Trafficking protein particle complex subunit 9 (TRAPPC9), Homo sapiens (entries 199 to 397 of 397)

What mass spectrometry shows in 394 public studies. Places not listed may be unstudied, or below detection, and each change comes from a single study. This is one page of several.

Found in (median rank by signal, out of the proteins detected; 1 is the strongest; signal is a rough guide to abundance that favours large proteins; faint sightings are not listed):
* hepatic stellate cells: no. 3900 of 6400 (1 study)
* iPSC-derived midbrain progenitor cells: no. 4000 of 6700 (1 study)
* MCF10A cells: no. 4100 of 7200 (5 studies, 1400 to 5600)
* kidney tubules: no. 3400 of 5000 (1 study)
* HCT116 cells: no. 4300 of 7800 (9 studies, middle half 3900 to 4600)
* interventricular septum: no. 3600 of 5400 (1 study)
* AMO-1 cells: no. 3600 of 5300 (1 study)
* colon goblet cells: no. 4100 of 6800 (1 study)
* MV4-11 cells: no. 4200 of 7400 (3 studies, 4000 to 5700)
* leukemic stem/progenitor cells: no. 4400 of 7800 (1 study)
* NCI-H2030 cells: no. 3900 of 6200 (1 study)
* SK-N-BE(2) cells: no. 4300 of 7600 (1 study)
* exocrine pancreas parenchyma: no. 3800 of 5900 (1 study)
* thoracic aorta: no. 4100 of 6800 (1 study)
* aortic smooth muscle cells: no. 3600 of 5300 (1 study)
* EOL-1 cells: no. 3800 of 5900 (1 study)
* skin tumor: no. 4000 of 6500 (1 study)
* iPSC-derived astrocytes (Homo sapiens with JC polyomavirus): no. 4400 of 7600 (1 study)
* gingival fibroblasts (Homo sapiens with Human alphaherpesvirus 1): no. 3600 of 5200 (1 study)
* enteroids: no. 4000 of 6300 (1 study)
* HMy2.C1R cells: no. 4400 of 7700 (1 study)
* PSN1 cells: no. 4800 of 8900 (1 study)
* HFFF-TERT fibroblasts (Homo sapiens with Human betaherpesvirus 5): no. 4500 of 7800 (1 study)
* pericytes: no. 4100 of 6500 (1 study)
* ML-2 cells: no. 3900 of 5800 (1 study)
* SH-SY5Y cells: no. 4600 of 8400 (9 studies, middle half 4200 to 5100)
* pancreatic tumor: no. 4600 of 8200 (2 studies, 4500 to 4700)
* HEK293 cells: no. 4500 of 7900 (10 studies, middle half 4000 to 5100)
* hippocampal graft (Homo sapiens with Mus musculus): no. 4400 of 7600 (1 study)
* HT-29 cells: no. 4900 of 9100 (3 studies, 3700 to 6000)
* U2OS cells: no. 4600 of 8000 (5 studies, 3200 to 6900)
* embryonic stem cells: no. 5000 of 9300 (2 studies, 4500 to 5500)
* valve interstitial cells: no. 4500 of 7600 (1 study)
* liver: no. 4300 of 6900 (2 studies, 3800 to 4800)
* SKM-1 cells: no. 4000 of 6000 (1 study)
* H441 cells: no. 4600 of 7700 (2 studies, 4300 to 4900)
* Huh7 cells: no. 5300 of 10000 (2 studies, 4600 to 6000)
* 1321N1 cells: no. 5400 of 11000 (1 study)
* organotypic epidermis: no. 4300 of 6700 (1 study)
* KM12SM cells: no. 4300 of 6700 (1 study)
* A549-ACE2 cells (Homo sapiens with Severe acute respiratory syndrome coronavirus 2): no. 4200 of 6300 (1 study)
* kidney cortex: no. 4100 of 6200 (1 study)
* GSC456 glioblastoma stem cells: no. 4400 of 7000 (1 study)
* Ishikawa cells: no. 4400 of 6800 (1 study)
* MEL202 R625G-DEG cells: no. 4700 of 7900 (1 study)
* exocrine pancreas: no. 4400 of 6700 (1 study)
* HEK293 Flp-In cells: no. 4900 of 8400 (1 study)
* hESC-derived organoids: no. 4500 of 7200 (1 study)
* HT-1080 cells: no. 4900 of 8500 (2 studies, 4400 to 5500)
* synovial fibroblasts: no. 4100 of 6000 (1 study)
* A549-ACE2 cells: no. 4200 of 6300 (1 study)
* LPS141 cells: no. 4400 of 6600 (1 study)
* OCI-AML5 cells: no. 4100 of 5900 (1 study)
* HEK293T cells: no. 4800 of 8100 (7 studies, 4200 to 6700)
* cultured adipocytes: no. 4200 of 6000 (1 study)
* patient-derived tumoroids: no. 4400 of 6600 (1 study)
* COR-L24 cells: no. 5000 of 8500 (1 study)
* articular chondrocytes: no. 4600 of 7200 (1 study)
* pericytes (Homo sapiens with Human immunodeficiency virus 1 with Severe acute respiratory syndrome coronavirus 2): no. 4400 of 6500 (1 study)
* hTERT RPE-1 cells: no. 4800 of 7800 (2 studies, 4000 to 5600)
* VCaP cells: no. 4600 of 7100 (1 study)
* OCI-AML2 cells: no. 4200 of 6100 (1 study)
* MEG-01 cells: no. 4600 of 7300 (2 studies)
* MOLM-13 cells: no. 4400 of 6600 (2 studies, 2600 to 6200)
* pericytes (Homo sapiens with Severe acute respiratory syndrome coronavirus 2): no. 4400 of 6500 (1 study)
* fibroblasts (Homo sapiens with human cytomegalovirus): no. 4400 of 6600 (1 study)
* LM2 cells: no. 4700 of 7400 (1 study)
* retinal pigment epithelium: no. 4600 of 7100 (1 study)
* 22Rv1 cells: no. 4600 of 7000 (2 studies, 4600 to 4700)
* MAST109 cells: no. 5100 of 8700 (1 study)
* colorectal cancer organoids: no. 4400 of 6400 (1 study)
* metastatic pancreatic ductal adenocarcinoma tumor: no. 4600 of 7000 (1 study)
* LS1034 cells: no. 4900 of 7900 (1 study)
* A549 cells: no. 4800 of 7500 (7 studies, 570 to 6500)
* Flp-In 293 cells: no. 4900 of 7700 (1 study)
* H460 cells: no. 4500 of 6500 (1 study)
* lentoid bodies: no. 5200 of 8700 (1 study)
* HAP1 cells: no. 4800 of 7400 (6 studies, 4100 to 6200)
* T-ALL cells: no. 4800 of 7500 (1 study)
* HFFF2 cells (Homo sapiens with Human betaherpesvirus 5): no. 4600 of 6800 (1 study)
* HaCaT cells: no. 4900 of 7700 (2 studies, 3500 to 6400)
* induced pluripotent stem cells: no. 5000 of 7800 (9 studies, middle half 4600 to 5200)
* liver sinusoidal endothelial cells: no. 4700 of 6800 (1 study)
* KCNR cells: no. 5300 of 8700 (1 study)
* cardiac endothelial cells: no. 5200 of 8400 (1 study)
* SW480 cells: no. 4800 of 6900 (3 studies, 4400 to 5200)
* A2780 cells: no. 4900 of 7300 (1 study)
* SW1990 cells: no. 4800 of 7000 (1 study)
* SW620 cells: no. 4900 of 7300 (2 studies, 4600 to 5200)
* prostate cancer cells: no. 5600 of 9600 (1 study)
* NB1 cells: no. 5200 of 8300 (2 studies, 4200 to 6300)
* mobilized peripheral blood CD34+ cells: no. 5300 of 8300 (1 study)
* Mast97 cells: no. 5400 of 8700 (1 study)
* SEM cells: no. 5200 of 8100 (1 study)
* ovarian tumor: no. 5300 of 8100 (2 studies, 5000 to 5500)
* liver endothelial cells: no. 5400 of 8400 (1 study)
* endothelial colony forming cells: no. 5400 of 8300 (1 study)
* blood outgrowth endothelial cells: no. 5400 of 8300 (1 study)
* RKO cells: no. 5000 of 7300 (1 study)
* cultured cancer cells: no. 5400 of 8300 (1 study)
* aortic endothelial cells: no. 5600 of 8600 (1 study)
* LP-1 cells: no. 5400 of 8100 (1 study)
* lung endothelial cells: no. 5600 of 8500 (1 study)
* HUVEC: no. 5800 of 8900 (2 studies, 5600 to 6000)
* kidney endothelial cells: no. 5700 of 8500 (1 study)
* OPM-2 cells: no. 5600 of 8100 (1 study)
* trophectoderm-like cells: no. 5900 of 8600 (1 study)
* brain endothelial cells: no. 5900 of 8500 (1 study)
* T-REx-293 cells: no. 6200 of 8900 (1 study)

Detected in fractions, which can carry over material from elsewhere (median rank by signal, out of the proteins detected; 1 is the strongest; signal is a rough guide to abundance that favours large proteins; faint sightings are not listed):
* angular gyrus, sarkosyl-insoluble fraction: no. 1300 of 7500 (1 study)
* cerebral cortex, synaptoneurosomes: no. 1100 of 5400 (1 study)
* retinal pigment epithelium, mitochondria-enriched fraction: no. 1100 of 4100 (1 study)
* angular gyrus, Sarkosyl-soluble fraction: no. 1100 of 4000 (1 study)

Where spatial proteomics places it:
* cytosol: NCI-H2009 cells
* cytosol, including cytoskeleton: NCI-H322 cells
* nucleus (UniProt gives Golgi and endoplasmic reticulum): CFBE41o- cells

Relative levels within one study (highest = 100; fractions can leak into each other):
* foreskin fibroblasts 100, embryoid bodies 62, induced pluripotent stem cells 49
* foreskin fibroblasts 100, embryoid bodies 74, embryonic stem cells 54
* SET-2 cells 100, ML-2 cells 55, EOL-1 cells 54, SKM-1 cells 51, down to MM1 cells 17
* TALL-104 cells 100, Kasumi-10 cells 85, CCRF-HSB-2 cells 82, MOLT-14 cells 79, down to 697 cells 46
* TT cells 100, COR-L24 cells 39, SU.86.86 cells 11, KYSE-270 cells 4
* HCT116 cells 100, RPE1 cells 73, HEK293T cells 66, U2OS cells 45
* HPAC cells 100, MIA PaCa-2 cells 50, AsPC-1 cells 32, PANC-1 cells 29, down to Panc 10.05 cells 8

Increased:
* doxycycline-induced EWSR1-FLI1 knockdown vs untreated [human A673 Ewing sarcoma cells with doxycycline-inducible EWSR1-FLI1 shRNA]: 2.3× (n=3)
* SARS-CoV-2 infection vs mock [primary human brain astrocytes cultured from healthy cortical tissue]: 2.1× (n=3)
* HIV-1 and SARS-CoV-2 co-infection vs mock [primary human brain astrocytes cultured from healthy cortical tissue]: 3.6× (n=3)
* cortical organoids (IDMA medium) vs undifferentiated iPSCs [10-week cortical organoids differentiated from human induced pluripotent stem cells vs human induced pluripotent stem cells (UCLiOO017-A-1 line)]: 3.9× (n=3)
* cortical organoids (BrainPhys medium) vs undifferentiated iPSCs [10-week cortical organoids differentiated from human induced pluripotent stem cells vs human induced pluripotent stem cells (UCLiOO017-A-1 line)]: 4.5× (n=3)
* 14 days of differentiation (PBS) vs undifferentiated [human neural stem cells differentiated in culture for 14 days vs human neural stem cells in culture]: 1.7× (n=3)
* doxycycline-induced EWSR1-FLI1 knockdown vs untreated [human EW-1 Ewing sarcoma cells with doxycycline-inducible EWSR1-FLI1 shRNA]: 2× (n=3)
* doxycycline-induced EWSR1-ERG knockdown vs untreated [human EW-3 Ewing sarcoma cells with doxycycline-inducible EWSR1-ERG shRNA]: 2.6× (n=3)
* doxycycline-induced EWSR1-FLI1 knockdown vs untreated [human EW-7 Ewing sarcoma cells with doxycycline-inducible EWSR1-FLI1 shRNA]: 2× (n=3)
* MERS-CoV infection (24 h) vs mock [human Huh7 hepatoma cells]: 1.4× (n=3)
* induced hepatocytes vs iPSCs, both control [induced hepatocytes differentiated from human iPSCs in culture vs human induced pluripotent stem cells]: 1.7× (n=5)
* Ngn2-induced neurons (18 days) vs hiPSCs [human hiPSC-derived Ngn2-induced neurons vs human hiPSCs]: 9.2× (n=2)
* day 2 vs day 0 of neuronal differentiation [H9 human embryonic stem cells differentiating into induced neurons by NGN2 induction]: 1.4× (n=2)
* day 4 vs day 0 of neuronal differentiation [H9 human embryonic stem cells differentiating into induced neurons by NGN2 induction]: 1.6× (n=2)
* day 6 vs day 0 of neuronal differentiation [H9 human embryonic stem cells differentiating into induced neurons by NGN2 induction]: 1.7× (n=2)
* day 8 vs day 0 of neuronal differentiation [H9 human embryonic stem cells differentiating into induced neurons by NGN2 induction]: 1.9× (n=2); this study has 2 more such comparisons
* day 7 of neuronal induction vs undifferentiated iPSCs [human iPSC-derived cells carrying doxycycline-inducible NGN2, cultured feeder-free]: 3.1× (n=3)
* day 14 of neuronal induction vs undifferentiated iPSCs [human iPSC-derived cells carrying doxycycline-inducible NGN2, cultured feeder-free]: 3.4× (n=3)
* day 60 vs day 5 of maturation, cTnC D65A mutant [human iPSC-derived cardiomyocytes]: 4.9× (n=3)
* day 17 of differentiation vs day 0 [human induced pluripotent stem cells differentiated into keratinocytes in culture]: 1.7× (n=5)
* day 3 of neuronal differentiation vs undifferentiated iPSCs [human KOLF2.1J iPSCs differentiated into neurons in culture]: 1.6× (n=5)
* day 7 of neuronal differentiation vs undifferentiated iPSCs [human KOLF2.1J iPSCs differentiated into neurons in culture]: 2.8× (n=5)
* day 10 of neuronal differentiation vs undifferentiated iPSCs [human KOLF2.1J iPSCs differentiated into neurons in culture]: 2.9× (n=5)
* day 14 of neuronal differentiation vs undifferentiated iPSCs [human KOLF2.1J iPSCs differentiated into neurons in culture]: 3.9× (n=5); this study has 2 more such comparisons
* PUM2 siRNA vs non-targeting siRNA [human KGN granulosa tumor cells]: 2.8× (n=3)
* differentiation day 3 (72 h) vs proliferating myoblasts (day -1) [immortalized human KM155C25 skeletal muscle satellite cells]: 1.4× (n=3)
* differentiation day 4 (96 h) vs proliferating myoblasts (day -1) [immortalized human KM155C25 skeletal muscle satellite cells]: 1.4× (n=3)
* doxycycline-induced EWSR1-FLI1 knockdown vs untreated [human MHH-ES-1 Ewing sarcoma cells with doxycycline-inducible EWSR1-FLI1 shRNA]: 2.8× (n=3)
* IGF1 supplementation vs none, day 5 of differentiation [primary human myotubes differentiated in culture from skeletal muscle myoblasts in serum-free medium]: 6.9× (n=4)
* PC3 prostate cancer cells vs benign RWPE-1 cells, both in MEM [human PC3 prostate cancer cells vs human RWPE-1 benign prostate epithelial cells]: 2.2× (n=3)
* doxycycline-induced EWSR1-FLI1 knockdown vs untreated [human RD-ES Ewing sarcoma cells with doxycycline-inducible EWSR1-FLI1 shRNA]: 2× (n=3)
* day 8 vs day 0 of neuronal induction, 2D culture [human ReNcell neural stem cells differentiated into neurons]: 1.3× (n=2)
* day 18 vs day 0 of neuronal induction, 2D culture [human ReNcell neural stem cells differentiated into neurons]: 1.3× (n=2)
* day 8 vs day 0 of neuronal induction, 3D culture [human ReNcell neural stem cells differentiated into neurons]: 1.3× (n=2)
* day 18 vs day 0 of neuronal induction, 3D culture [human ReNcell neural stem cells differentiated into neurons]: 1.3× (n=2)
* retinoic acid in 3% FBS for 6 days vs undifferentiated [human SH-SY5Y neuroblastoma cells]: 1.9× (n=3)
* doxycycline-induced EWSR1-FLI1 knockdown vs untreated [human TC-32 Ewing sarcoma cells with doxycycline-inducible EWSR1-FLI1 shRNA]: 1.6× (n=3)
* 2% DMSO vs N2B27 medium without DMSO [human naive pluripotent stem cells differentiated in 2D culture toward trophectoderm]: 2.2×

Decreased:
* CR-1-31-B (10 nM, 36 h) vs DMSO [human A375 melanoma cells]: quantified only in A375 DMSO (n=4)
* BRAF-inhibitor-resistant A375R vs parental A375, both DMSO-treated [BRAF-inhibitor-resistant human A375R melanoma cells selected with PLX4032 vs human A375 melanoma cells]: 2× (n=4)
* EBV infection (2 days) vs uninfected [primary B cells isolated from human peripheral blood and cultured]: 1.5× (n=3)
* EBV infection (4 days) vs uninfected [primary B cells isolated from human peripheral blood and cultured]: 2.2× (n=3)
* EBV infection (7 days) vs uninfected [primary B cells isolated from human peripheral blood and cultured]: 2.4× (n=3)
* EBV infection (14 days) vs uninfected [primary B cells isolated from human peripheral blood and cultured]: 2× (n=3)
* EBV infection (28 days) vs uninfected [primary B cells isolated from human peripheral blood and cultured]: 1.8× (n=3)
* Torin2 (24 h) vs DMSO [human HMC3 microglial cells]: 2.1× (n=3)
* iPSC 201B7 vs parental dermal fibroblasts [human induced pluripotent stem cells 201B7 vs human dermal fibroblasts HDF1388 in culture]: 1.6× (n=3)
* day 7 of differentiation vs day 0 iPSCs [human Ff-I01 iPSCs differentiated into hepatocyte-like cells in 2D culture]: 1.4× (n=3)
* chronic BRAF-inhibitor resistant vs parental, both DMSO-treated [human K029A melanoma cells]: 1.3× (n=3)
* 12 h after enzymatic dissociation vs undissociated monolayer [human induced pluripotent stem cell-derived retinal pigment epithelium monolayers]: 1.4× (n=3)
* TBXT-inhibiting DARPin D4 vs control DARPin E3_5, both with non-targeting sgRNA [human UM-Chor1 chordoma cells expressing Cas9]: 1.6× (n=3)

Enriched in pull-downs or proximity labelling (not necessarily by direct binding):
* N-terminally tagged ATG101 pull-down vs HA-miniTURBO-GFP [anti-HA affinity purifications from human cells stably expressing HA-tagged constructs]: 14× (n=3)
* anti-PP1 pull-down vs control IgG, mock-infected, 4 h [co-immunoprecipitates from human foreskin fibroblasts (HFF)]: quantified only in PP1 mock 4 h (n=3)
* anti-PP1 pull-down vs control IgG, mock-infected, 96 h [co-immunoprecipitates from human foreskin fibroblasts (HFF)]: quantified only in PP1 mock 96 h (n=3)
* HA-miniTurboID-DPP9 S730A pull-down vs cells without bait, both with thapsigargin [streptavidin pull-downs of biotinylated proteins from human HEK293 DPP9 knockout Flp-In T-REx cells]: quantified only in mTB-DPP9 S730A bait (n=2)
* Halo-SAP25 LL149-150AA pull-down vs Halo alone [Halo-tag affinity purifications from transiently transfected human 293T cells]: quantified only in SAP25 LL149-150AA (n=3)
* Flag-CDR1 pull-down vs parental cell pull-down [anti-FLAG pull-downs from human HEK293T cells expressing Flag-CDR1 vs anti-FLAG pull-downs from parental human HEK293T cells]: quantified only in CDR1 bait (n=3)
* Kv1.3-TurboID fusion pull-down vs non-TurboID control pull-down [streptavidin pull-downs of biotinylated proteins from human Jurkat T cells]: quantified only in Kv1.3-TurboID (n=3)
* AS25 monobody pull-down vs HA4 Y87A control monobody pull-down [streptavidin pull-downs with biotinylated monobodies from human K562 cell lysate]: quantified only in AS25 (n=3)

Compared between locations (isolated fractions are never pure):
* nucleus vs cytosol, resting cells [Homo sapiens CD4+ T cells]: 4× lower (n=3)
* membrane/organelle fraction vs cytosol, resting cells [Homo sapiens CD4+ T cells]: 2.3× lower (n=3)
* fibroblasts vs iPSCs [Homo sapiens]: 2× higher (n=3)
* foreskin fibroblasts vs H9 embryonic stem cells [Homo sapiens]: 1.6× higher (n=3)
* foreskin fibroblasts vs HS980 embryonic stem cells [Homo sapiens]: 1.7× higher (n=3)
* nucleus vs cytosol [human neural stem cells]: 1.7× lower (n=4)
* islets vs exocrine tissue, non-pregnant [Homo sapiens]: 1.6× higher (n=6)

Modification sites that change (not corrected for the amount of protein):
* S566 phosphorylation (Q96Q05): 30 min anti-IgM stimulation vs unstimulated, both with DMSO solvent [human BL-2 Burkitt lymphoma cells]: 1.4× higher (n=2)
* S566 phosphorylation (Q96Q05): 10% serum (10 min) vs untreated [human ML-1 cells]: 2.3× higher (n=4)
* S566 phosphorylation (Q96Q05): DYRK1B-SFB overexpression (doxycycline, 36 h) vs DYRK1B control line [human RPE1 epithelial cells]: 1.6× higher (n=2)
* S569 phosphorylation (Q96Q05): 10% serum (10 min) vs untreated [human cardiac myocytes (HCM) in culture]: 3.4× higher (n=4)
* S569 phosphorylation (Q96Q05): 10% serum (10 min) vs untreated [human ML-1 cells]: 19× higher (n=4)
* S953 phosphorylation (Q96Q05): cisplatin for 24 h vs untreated, V5 control cells [human OVCAR5 ovarian cancer cells]: quantified only in V5 untreated (n=4)
* S953 phosphorylation (Q96Q05): USP7 inhibitor (2 h) vs untreated [human retinal pigment epithelial cells]: 1.3× higher (n=3)
* S953 phosphorylation (Q96Q05): DYRK1B-SFB overexpression (doxycycline, 36 h) vs DYRK1B control line [human RPE1 epithelial cells]: 2.1× lower (n=2)
* S953 phosphorylation (Q96Q05): 2 µM rosiglitazone vs solvent control [differentiated human SGBS adipocytes at day 12]: quantified only in rosiglitazone (n=4)
* S953 phosphorylation (Q96Q05): MRTX1257 (72 h) vs DMSO [human SW837 colorectal cancer cells]: 1.8× lower (n=4)